== Secernin-2 (SCRN2), Felis catus [A0A5F5XHE0] ==

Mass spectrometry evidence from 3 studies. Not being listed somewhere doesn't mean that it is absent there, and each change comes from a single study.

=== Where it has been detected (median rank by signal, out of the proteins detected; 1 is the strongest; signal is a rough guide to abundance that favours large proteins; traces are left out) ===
  skeletal muscle: #240 of 2100 (1 study)
  renal cortex: #1000 of 2600 (1 study)
  connective tissue: #1100 of 1800 (1 study)
  renal medulla: #1600 of 2400 (1 study)
  oocytes: #1800 of 3200 (1 study)